**HXT6, High-affinity hexose transporter HXT6, Saccharomyces cerevisiae [P39003]**

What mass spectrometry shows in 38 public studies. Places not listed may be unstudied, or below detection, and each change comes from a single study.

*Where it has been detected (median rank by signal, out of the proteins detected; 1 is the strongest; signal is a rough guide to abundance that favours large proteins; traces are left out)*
colonies [rank 200 of 2500 (1 study)]
cultured cells [rank 920 of 2900 (28 studies, middle half 390 to 1800)]

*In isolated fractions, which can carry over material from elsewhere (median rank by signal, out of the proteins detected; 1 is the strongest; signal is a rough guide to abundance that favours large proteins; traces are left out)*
cultured cells, vacuoles [rank 140 of 1200 (3 studies, 35 to 150)]
cultured cells, mitochondria [rank 420 of 2600 (3 studies, 81 to 430)]

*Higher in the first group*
glycerol-evolved clones vs parental strain, grown in the glycerol evolution medium — diploid wine yeast Saccharomyces cerevisiae cultures grown in the glycerol evolution medium (glycerol, phenylalanine, threonine) — 8.1× (n=3)
ethanol vs glucose as carbon source, wild type — Saccharomyces cerevisiae cells — quantified only in WT ethanol (n=4)
Su9 presequence-Mge1 vs native Mge1, both under PSD1 overexpression stress — whole-cell lysates of W303 yeast expressing V5-Pdr3 — 1.5× (n=3)

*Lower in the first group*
two-compartment scale-down system with glucose gradients vs single well-mixed chemostat — glucose-limited chemostat cultures of Saccharomyces cerevisiae CEN.PK113-7D — 2× (n=18)
2 h recovery vs YPE growth, wild type — Saccharomyces cerevisiae cells — 5.4× (n=3)

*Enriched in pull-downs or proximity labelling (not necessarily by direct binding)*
Hsp78-GFP pull-down vs control pull-down — anti-GFP pull-downs from Saccharomyces cerevisiae cells grown in galactose medium — quantified only in WT Hsp78-GFP (n=4)